**Protein abundance in Escherichia coli BLR(DE3) whole-cell lysate (rows 1–198 of 1584)**

Whole-cell lysates of the E. coli expression host BLR(DE3) were digested with trypsin and analysed by label-free shotgun proteomics. BLR is a recA-deficient derivative of BL21. The DE3 designation means it carries a prophage encoding T7 RNA polymerase, which drives recombinant protein expression from T7 promoters. The proteins of such hosts make up the host cell protein impurities that biopharmaceutical purification has to remove.

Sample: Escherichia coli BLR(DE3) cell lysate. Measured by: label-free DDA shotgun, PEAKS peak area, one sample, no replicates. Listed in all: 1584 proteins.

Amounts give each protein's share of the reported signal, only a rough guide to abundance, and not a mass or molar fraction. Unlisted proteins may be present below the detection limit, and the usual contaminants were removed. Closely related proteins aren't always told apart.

1. tufB – translation elongation factor EF-Tu 2 [CP020368.1_prot_ARH99640.1_3859] | 7.2%
2. tufA – translation elongation factor EF-Tu 1 [CP020368.1_prot_ARH98955.1_3174] | 7.2%
3. fusA – protein chain elongation factor EF-G GTP-binding [CP020368.1_prot_ARH98956.1_3175] | 1.9%
4. cspA – RNA chaperone and antiterminator cold-inducible [CP020368.1_prot_ARH99188.1_3407] | 1.6%
5. rplB – 50S ribosomal subunit protein L2 [CP020368.1_prot_ARH98933.1_3152] | 1.5%
6. rpsA – 30S ribosomal protein S1 [CP020368.1_prot_ARH96687.1_906] | 1.3%
7. glpK – glycerol kinase [CP020368.1_prot_ARH99593.1_3812] | 1.1%
8. rplA – 50S ribosomal subunit protein L1 [CP020368.1_prot_ARH99644.1_3863] | 1.1%
9. rpsC – 30S ribosomal subunit protein S3 [CP020368.1_prot_ARH98930.1_3149] | 1%
10. gapA – glyceraldehyde-3-phosphate dehydrogenase A [CP020368.1_prot_ARH97514.1_1733] | 0.98%
11. icd – isocitrate dehydrogenase (NADP(+)) [CP020368.1_prot_ARH96911.1_1130] | 0.97%
12. ahpC – alkyl hydroperoxide reductase subunit C22 [CP020368.1_prot_ARH96346.1_565] | 0.93%
13. rplF – 50S ribosomal subunit protein L6 [CP020368.1_prot_ARH98921.1_3140] | 0.85%
14. rplE – 50S ribosomal subunit protein L5 [CP020368.1_prot_ARH98924.1_3143] | 0.85%
15. rpsE – 30S ribosomal subunit protein S5 [CP020368.1_prot_ARH98919.1_3138] | 0.84%
16. groL – Cpn60 chaperonin GroEL large subunit of GroESL [CP020368.1_prot_ARH99809.1_4028] | 0.83%
17. tig – peptidyl-prolyl cis/trans isomerase (trigger factor) [CP020368.1_prot_ARH96176.1_395] | 0.8%
18. rplC – 50S ribosomal subunit protein L3 [CP020368.1_prot_ARH98936.1_3155] | 0.8%
19. pnp – polynucleotide phosphorylase/polyadenylase [CP020368.1_prot_ARH98790.1_3009] | 0.79%
20. ompF – phosphoporin PhoE [CP020368.1_prot_ARH96705.1_924] | 0.79%
21. gltA – type II citrate synthase [CP020368.1_prot_ARH96452.1_671] | 0.76%
22. rpoA – RNA polymerase alpha subunit [CP020368.1_prot_ARH98911.1_3130] | 0.75%
23. acnB – aconitate hydratase B [CP020368.1_prot_ARH95900.1_119] | 0.74%
24. rpsG – 30S ribosomal subunit protein S7 [CP020368.1_prot_ARH98957.1_3176] | 0.73%
25. rpsD – 30S ribosomal subunit protein S4 [CP020368.1_prot_ARH98912.1_3131] | 0.73%
26. eno – enolase [CP020368.1_prot_ARH98384.1_2603] | 0.72%
27. deaD – ATP-dependent RNA helicase [CP020368.1_prot_ARH98787.1_3006] | 0.7%
28. rplX – 50S ribosomal subunit protein L24 [CP020368.1_prot_ARH98925.1_3144] | 0.69%
29. cysK – cysteine synthase A O-acetylserine sulfhydrolase A subunit [CP020368.1_prot_ARH98062.1_2281] | 0.68%
30. rpoB – RNA polymerase beta subunit [CP020368.1_prot_ARH99647.1_3866] | 0.67%
31. rplJ – 50S ribosomal subunit protein L10 [CP020368.1_prot_ARH99645.1_3864] | 0.66%
32. rplK – 50S ribosomal subunit protein L11 [CP020368.1_prot_ARH99643.1_3862] | 0.64%
33. rplM – 50S ribosomal subunit protein L13 [CP020368.1_prot_ARH98851.1_3070] | 0.64%
34. rplI – 50S ribosomal subunit protein L9 [CP020368.1_prot_ARH99867.1_4086] | 0.63%
35. leuC – 3-isopropylmalate dehydratase large subunit [CP020368.1_prot_ARH95852.1_71] | 0.63%
36. rpsB – 30S ribosomal protein S2 [CP020368.1_prot_ARH95954.1_173] | 0.63%
37. mdh – malate dehydrogenase NAD(P)-binding [CP020368.1_prot_ARH98856.1_3075] | 0.61%
38. rpsJ – 30S ribosomal subunit protein S10 [CP020368.1_prot_ARH98937.1_3156] | 0.61%
39. rplY – 50S ribosomal protein L25 [CP020368.1_prot_ARH97865.1_2084] | 0.6%
40. tsf – translation elongation factor EF-Ts [CP020368.1_prot_ARH95956.1_175] | 0.59%
41. rpsP – 30S ribosomal subunit protein S16 [CP020368.1_prot_ARH98252.1_2471] | 0.58%
42. gltI – glutamate/aspartate ABC transporter substrate-binding protein [CP020368.1_prot_ARH96394.1_613] | 0.58%
43. rpoC – RNA polymerase beta prime subunit [CP020368.1_prot_ARH99648.1_3867] | 0.57%
44. ilvC – ketol-acid reductoisomerase NAD(P)-binding [CP020368.1_prot_ARH99429.1_3648] | 0.57%
45. infB – translation initiation factor IF-2 [CP020368.1_prot_ARH98794.1_3013] | 0.55%
46. rpsL – 30S ribosomal subunit protein S12 [CP020368.1_prot_ARH98958.1_3177] | 0.52%
47. rpsF – 30S ribosomal subunit protein S6 [CP020368.1_prot_ARH99864.1_4083] | 0.51%
48. lpd – pyruvate dehydrogenase lipoamide dehydrogenase component E3 [CP020368.1_prot_ARH95897.1_116] | 0.5%
49. rplL – 50S ribosomal subunit protein L7/L12 [CP020368.1_prot_ARH99646.1_3865] | 0.49%
50. rplV – 50S ribosomal subunit protein L22 [CP020368.1_prot_ARH98931.1_3150] | 0.48%
51. sucC – succinyl-CoA ligase subunit beta [CP020368.1_prot_ARH96461.1_680] | 0.48%
52. ompA – outer membrane protein A [CP020368.1_prot_ARH96733.1_952] | 0.48%
53. aceE – pyruvate dehydrogenase decarboxylase component E1 [CP020368.1_prot_ARH95895.1_114] | 0.47%
54. leuB – 3-isopropylmalate dehydrogenase [CP020368.1_prot_ARH95853.1_72] | 0.46%
55. rpsO – 30S ribosomal subunit protein S15 [CP020368.1_prot_ARH98791.1_3010] | 0.46%
56. gatZ – D-tagatose 1 6-bisphosphate aldolase 2 subunit [CP020368.1_prot_ARH97770.1_1989] | 0.46%
57. sucD – succinyl-CoA ligase subunit alpha [CP020368.1_prot_ARH96462.1_681] | 0.44%
58. dnaK – molecular chaperone DnaK [CP020368.1_prot_ARH95794.1_13] | 0.41%
59. rpsH – 30S ribosomal subunit protein S8 [CP020368.1_prot_ARH98922.1_3141] | 0.4%
60. typA – GTP-binding protein [CP020368.1_prot_ARH99536.1_3755] | 0.4%
61. rplS – 50S ribosomal subunit protein L19 [CP020368.1_prot_ARH98249.1_2468] | 0.4%
62. pgk – phosphoglycerate kinase [CP020368.1_prot_ARH98515.1_2734] | 0.4%
63. oppA – oligopeptide ABC transporter substrate-binding protein OppA [CP020368.1_prot_ARH96999.1_1218] | 0.39%
64. sodB – superoxide dismutase Fe [CP020368.1_prot_ARH97390.1_1609] | 0.38%
65. cspC – stress protein member of the CspA-family [CP020368.1_prot_ARH97564.1_1783] | 0.38%
66. rplN – 50S ribosomal subunit protein L14 [CP020368.1_prot_ARH98926.1_3145] | 0.38%
67. alaS – alanine--tRNA ligase [CP020368.1_prot_ARH98300.1_2519] | 0.37%
68. fbaA – fructose-bisphosphate aldolase class II [CP020368.1_prot_ARH98514.1_2733] | 0.37%
69. rplO – 50S ribosomal subunit protein L15 [CP020368.1_prot_ARH98917.1_3136] | 0.36%
70. glyA – serine hydroxymethyltransferase [CP020368.1_prot_ARH98193.1_2412] | 0.36%
71. rho – transcription termination factor [CP020368.1_prot_ARH99437.1_3656] | 0.36%
72. hupA – HU DNA-binding transcriptional regulator alpha subunit [CP020368.1_prot_ARH99661.1_3880] | 0.36%
73. ilvB – acetolactate synthase 2 large subunit [CP020368.1_prot_ARH99330.1_3549] | 0.36%
74. fkpA – FKBP-type peptidyl-prolyl cis-trans isomerase (rotamase) [CP020368.1_prot_ARH98963.1_3182] | 0.34%
75. rpmD – 50S ribosomal subunit protein L30 [CP020368.1_prot_ARH98918.1_3137] | 0.32%
76. gpmA – 2 3-bisphosphoglycerate-dependent phosphoglycerate mutase [CP020368.1_prot_ARH96483.1_702] | 0.31%
77. atpA – F1 sector of membrane-bound ATP synthase alpha subunit [CP020368.1_prot_ARH99397.1_3616] | 0.31%
78. acpP – acyl carrier protein (ACP) [CP020368.1_prot_ARH96869.1_1088] | 0.31%
79. rpsM – 30S ribosomal subunit protein S13 [CP020368.1_prot_ARH98914.1_3133] | 0.31%
80. tktA – transketolase 1 thiamine triphosphate-binding [CP020368.1_prot_ARH98524.1_2743] | 0.3%
81. tpx – lipid hydroperoxide peroxidase [CP020368.1_prot_ARH97088.1_1307] | 0.29%
82. rplQ – 50S ribosomal subunit protein L17 [CP020368.1_prot_ARH98910.1_3129] | 0.29%
83. rplR – 50S ribosomal subunit protein L18 [CP020368.1_prot_ARH98920.1_3139] | 0.29%
84. rpmC – 50S ribosomal subunit protein L29 [CP020368.1_prot_ARH98928.1_3147] | 0.27%
85. infC – translation initiation factor IF-3 [CP020368.1_prot_ARH97451.1_1670] | 0.27%
86. lacI – lactose operon repressor [CP020368.1_prot_ARH96087.1_306] | 0.27%
87. aspC – aspartate aminotransferase [CP020368.1_prot_ARH96704.1_923] | 0.27%
88. iscS – cysteine desulfurase (tRNA sulfurtransferase) PLP-dependent [CP020368.1_prot_ARH98171.1_2390] | 0.27%
89. nusA – transcription termination/antitermination L factor [CP020368.1_prot_ARH98795.1_3014] | 0.27%
90. atpD – F1 sector of membrane-bound ATP synthase beta subunit [CP020368.1_prot_ARH99395.1_3614] | 0.26%
91. rpsI – 30S ribosomal subunit protein S9 [CP020368.1_prot_ARH98850.1_3069] | 0.26%
92. aceA – isocitrate lyase [CP020368.1_prot_ARH99672.1_3891] | 0.26%
93. arnA – fused UDP-L-Ara4N formyltransferase/UDP-GlcA C-4'-decarboxylase [CP020368.1_prot_ARH97930.1_2149] | 0.25%
94. hns – global DNA-binding transcriptional dual regulator H-NS [CP020368.1_prot_ARH96995.1_1214] | 0.25%
95. sucA – 2-oxoglutarate dehydrogenase subunit E1 [CP020368.1_prot_ARH96459.1_678] | 0.25%
96. thrS – threonine--tRNA ligase [CP020368.1_prot_ARH97452.1_1671] | 0.25%
97. groS – Cpn10 chaperonin GroES small subunit of GroESL [CP020368.1_prot_ARH99808.1_4027] | 0.25%
98. purA – adenylosuccinate synthetase [CP020368.1_prot_ARH99841.1_4060] | 0.24%
99. cspG – cold-shock protein CspG [CP020368.1_prot_ARH96766.1_985] | 0.23%
100. pck – phosphoenolpyruvate carboxykinase [CP020368.1_prot_ARH99021.1_3240] | 0.23%
101. leuA – 2-isopropylmalate synthase [CP020368.1_prot_ARH95854.1_73] | 0.23%
102. rpsS – 30S ribosomal subunit protein S19 [CP020368.1_prot_ARH98932.1_3151] | 0.23%
103. sucB – dihydrolipoyllysine-residue succinyltransferase component of 2-oxoglutarate dehydrogenase complex [CP020368.1_prot_ARH96460.1_679] | 0.23%
104. rplU – 50S ribosomal subunit protein L21 [CP020368.1_prot_ARH98810.1_3029] | 0.23%
105. aceF – pyruvate dehydrogenase dihydrolipoyltransacetylase component E2 [CP020368.1_prot_ARH95896.1_115] | 0.21%
106. sdhA – succinate dehydrogenase flavoprotein subunit [CP020368.1_prot_ARH96457.1_676] | 0.21%
107. pflB – formate C-acetyltransferase 1 anaerobic [CP020368.1_prot_ARH96679.1_898] | 0.2%
108. ais – putative LPS core heptose(II)-phosphate phosphatase [CP020368.1_prot_ARH97927.1_2146] | 0.2%
109. fabI – enoyl-ACP reductase [CP020368.1_prot_ARH97051.1_1270] | 0.2%
110. aroG – 3-deoxy-D-arabino-heptulosonate-7-phosphate synthase phenylalanine repressible [CP020368.1_prot_ARH96482.1_701] | 0.2%
111. pheT – phenylalanine--tRNA ligase subunit beta [CP020368.1_prot_ARH97446.1_1665] | 0.19%
112. leuD – 3-isopropylmalate dehydratase small subunit [CP020368.1_prot_ARH95851.1_70] | 0.19%
113. clpB – protein disaggregation chaperone [CP020368.1_prot_ARH98235.1_2454] | 0.18%
114. rpmG – 50S ribosomal subunit protein L33 [CP020368.1_prot_ARH99273.1_3492] | 0.18%
115. dppA – dipeptide transporter [CP020368.1_prot_ARH99176.1_3395] | 0.18%
116. adk – adenylate kinase [CP020368.1_prot_ARH96216.1_435] | 0.18%
117. proQ – RNA chaperone putative ProP translation regulator [CP020368.1_prot_ARH97574.1_1793] | 0.18%
118. glnH – glutamine ABC transporter substrate-binding protein [CP020368.1_prot_ARH96557.1_776] | 0.18%
119. fabB – 3-oxoacyl- [CP020368.1_prot_ARH97996.1_2215] | 0.18%
120. purL – phosphoribosylformyl-glycineamide synthetase [CP020368.1_prot_ARH98199.1_2418] | 0.18%
121. pepD – cytosol nonspecific dipeptidase [CP020368.1_prot_ARH96016.1_235] | 0.17%
122. aldA – aldehyde dehydrogenase A NAD-linked [CP020368.1_prot_ARH97154.1_1373] | 0.17%
123. rpmB – 50S ribosomal subunit protein L28 [CP020368.1_prot_ARH99274.1_3493] | 0.17%
124. fabF – beta-ketoacyl- [CP020368.1_prot_ARH96870.1_1089] | 0.17%
125. gnd – 6-phosphogluconate dehydrogenase decarboxylating [CP020368.1_prot_ARH97703.1_1922] | 0.17%
126. serS – serine--tRNA ligase [CP020368.1_prot_ARH96669.1_888] | 0.16%
127. crr – glucose-specific enzyme IIA component of PTS [CP020368.1_prot_ARH98065.1_2284] | 0.16%
128. rpmE – 50S ribosomal subunit protein L31 [CP020368.1_prot_ARH99603.1_3822] | 0.16%
129. fumA – fumarate hydratase (fumarase A) aerobic Class I [CP020368.1_prot_ARH97343.1_1562] | 0.16%
130. ppa – inorganic pyrophosphatase [CP020368.1_prot_ARH99892.1_4111] | 0.16%
131. rpsQ – 30S ribosomal subunit protein S17 [CP020368.1_prot_ARH98927.1_3146] | 0.16%
132. rne – ribonuclease E [CP020368.1_prot_ARH96859.1_1078] | 0.16%
133. rhlB – ATP-dependent RNA helicase [CP020368.1_prot_ARH99434.1_3653] | 0.15%
134. acs – acetyl-CoA synthetase [CP020368.1_prot_ARH99730.1_3949] | 0.15%
135. ileS – isoleucine--tRNA ligase [CP020368.1_prot_ARH95807.1_26] | 0.15%
136. asnS – asparagine--tRNA ligase [CP020368.1_prot_ARH96706.1_925] | 0.15%
137. trxA – thioredoxin 1 [CP020368.1_prot_ARH99435.1_3654] | 0.15%
138. metE – 5-methyltetrahydropteroyltriglutamate-homocysteine S-methyltransferase [CP020368.1_prot_ARH99485.1_3704] | 0.15%
139. pepN – aminopeptidase N [CP020368.1_prot_ARH96708.1_927] | 0.15%
140. dapD – 2 3 4 5-tetrahydropyridine-2 6-dicarboxylate N-succinyltransferase [CP020368.1_prot_ARH95950.1_169] | 0.14%
141. rplT – 50S ribosomal protein L20 [CP020368.1_prot_ARH97449.1_1668] | 0.14%
142. carB – carbamoyl phosphate synthase large subunit [CP020368.1_prot_ARH95814.1_33] | 0.14%
143. fklB – FKBP-type peptidyl-prolyl cis-trans isomerase (rotamase) [CP020368.1_prot_ARH99877.1_4096] | 0.14%
144. argT – lysine/arginine/ornithine transporter subunit [CP020368.1_prot_ARH97982.1_2201] | 0.14%
145. gatB – galactitol-specific enzyme IIB component of PTS [CP020368.1_prot_ARH97768.1_1987] | 0.14%
146. tyrS – tyrosine--tRNA ligase [CP020368.1_prot_ARH97371.1_1590] | 0.13%
147. ilvE – branched-chain amino-acid aminotransferase [CP020368.1_prot_ARH99425.1_3644] | 0.13%
148. glpQ – periplasmic glycerophosphodiester phosphodiesterase [CP020368.1_prot_ARH97914.1_2133] | 0.13%
149. hisS – histidine--tRNA ligase [CP020368.1_prot_ARH98155.1_2374] | 0.13%
150. rpsT – 30S ribosomal protein S20 [CP020368.1_prot_ARH95804.1_23] | 0.13%
151. pyrG – CTP synthetase [CP020368.1_prot_ARH98385.1_2604] | 0.13%
152. malE – maltose-binding periplasmic protein [CP020368.1_prot_ARH99691.1_3910] | 0.13%
153. leuS – leucine--tRNA ligase [CP020368.1_prot_ARH96386.1_605] | 0.13%
154. ilvD – dihydroxyacid dehydratase [CP020368.1_prot_ARH99426.1_3645] | 0.12%
155. rplP – 50S ribosomal subunit protein L16 [CP020368.1_prot_ARH98929.1_3148] | 0.12%
156. glpD – sn-glycerol-3-phosphate dehydrogenase aerobic FAD/NAD(P)-binding [CP020368.1_prot_ARH99045.1_3264] | 0.12%
157. kbl – glycine C-acetyltransferase [CP020368.1_prot_ARH99258.1_3477] | 0.12%
158. infA – translation initiation factor IF-1 [CP020368.1_prot_ARH96660.1_879] | 0.12%
159. guaB – IMP dehydrogenase [CP020368.1_prot_ARH98149.1_2368] | 0.12%
160. ppc – phosphoenolpyruvate carboxylase [CP020368.1_prot_ARH99623.1_3842] | 0.12%
161. rpmA – 50S ribosomal subunit protein L27 [CP020368.1_prot_ARH98809.1_3028] | 0.12%
162. ppsA – phosphoenolpyruvate synthase [CP020368.1_prot_ARH97435.1_1654] | 0.12%
163. ftsH – ATP-dependent zinc metalloprotease FtsH [CP020368.1_prot_ARH98802.1_3021] | 0.12%
164. ndk – multifunctional nucleoside diphosphate kinase and apyrimidinic endonuclease and 3'-phosphodiesterase [CP020368.1_prot_ARH98159.1_2378] | 0.12%
165. rplD – 50S ribosomal subunit protein L4 [CP020368.1_prot_ARH98935.1_3154] | 0.12%
166. ilvN – acetolactate synthase 1 small subunit [CP020368.1_prot_ARH99329.1_3548] | 0.12%
167. rpsK – 30S ribosomal subunit protein S11 [CP020368.1_prot_ARH98913.1_3132] | 0.11%
168. serC – 3-phosphoserine/phosphohydroxythreonine aminotransferase [CP020368.1_prot_ARH96683.1_902] | 0.11%
169. purC – phosphoribosylaminoimidazole-succinocarboxamide synthetase [CP020368.1_prot_ARH98116.1_2335] | 0.11%
170. rpsN – 30S ribosomal subunit protein S14 [CP020368.1_prot_ARH98923.1_3142] | 0.11%
171. gltB – glutamate synthase large subunit [CP020368.1_prot_ARH98836.1_3055] | 0.11%
172. tpiA – triosephosphate isomerase [CP020368.1_prot_ARH99585.1_3804] | 0.11%
173. gyrA – DNA gyrase (type II topoisomerase) subunit A [CP020368.1_prot_ARH97906.1_2125] | 0.11%
174. adhE – fused acetaldehyde-CoA dehydrogenase/alcohol dehydrogenase/pyruvate-formate lyase deactivase [CP020368.1_prot_ARH96997.1_1216] | 0.11%
175. sspA – stringent starvation protein A phage P1 late gene activator [CP020368.1_prot_ARH98848.1_3067] | 0.11%
176. purM – phosphoribosylaminoimidazole synthetase [CP020368.1_prot_ARH98138.1_2357] | 0.11%
177. mreB – cell wall structural complex MreBCD actin-like component MreB [CP020368.1_prot_ARH98870.1_3089] | 0.1%
178. talB – transaldolase [CP020368.1_prot_ARH95789.1_8] | 0.1%
179. aspS – aspartate--tRNA ligase [CP020368.1_prot_ARH97611.1_1830] | 0.1%
180. proX – glycine betaine ABC transporter substrate-binding protein [CP020368.1_prot_ARH98288.1_2507] | 0.1%
181. accC – acetyl-CoA carboxylase biotin carboxylase subunit [CP020368.1_prot_ARH98877.1_3096] | 0.1%
182. glyS – glycine tRNA synthetase beta subunit [CP020368.1_prot_ARH99190.1_3409] | 0.1%
183. valS – valine--tRNA ligase [CP020368.1_prot_ARH99922.1_4141] | 0.1%
184. gcvP – glycine decarboxylase PLP-dependent subunit (protein P) of glycine cleavage complex [CP020368.1_prot_ARH98492.1_2711] | 0.099%
185. purH – IMP cyclohydrolase and phosphoribosylaminoimidazolecarboxamide formyltransferase [CP020368.1_prot_ARH99668.1_3887] | 0.099%
186. rnr – exoribonuclease R RNase R [CP020368.1_prot_ARH99843.1_4062] | 0.098%
187. serA – D-3-phosphoglycerate dehydrogenase [CP020368.1_prot_ARH98503.1_2722] | 0.098%
188. topA – DNA topoisomerase I omega subunit [CP020368.1_prot_ARH97032.1_1251] | 0.098%
189. pykA – pyruvate kinase II [CP020368.1_prot_ARH97598.1_1817] | 0.097%
190. prs – phosphoribosylpyrophosphate synthase [CP020368.1_prot_ARH96964.1_1183] | 0.096%
191. proS – proline--tRNA ligase [CP020368.1_prot_ARH95981.1_200] | 0.096%
192. trxB – thioredoxin reductase [CP020368.1_prot_ARH96664.1_883] | 0.095%
193. cysI – sulfite reductase beta subunit NAD(P)-binding heme-binding [CP020368.1_prot_ARH98368.1_2587] | 0.095%
194. metG – methionine--tRNA ligase [CP020368.1_prot_ARH97789.1_2008] | 0.094%
195. pykF – pyruvate kinase I [CP020368.1_prot_ARH97410.1_1629] | 0.091%
196. gltX – glutamate--tRNA ligase [CP020368.1_prot_ARH98054.1_2273] | 0.09%
197. rhlE – ATP-dependent RNA helicase RhlE [CP020368.1_prot_ARH96542.1_761] | 0.09%
198. eptC – LPS heptose I phosphoethanolamine transferase [CP020368.1_prot_ARH99622.1_3841] | 0.09%

The translation machinery dominates, with elongation factors EF-Tu and EF-G and many ribosomal proteins near the top, alongside glycolytic and TCA-cycle enzymes such as GAPDH, enolase, isocitrate dehydrogenase and citrate synthase. The two EF-Tu copies, encoded by tufA and tufB, are nearly identical in sequence, so their equal values reflect shared peptides rather than independent measurements. The cold-shock protein CspA is also among the most abundant proteins.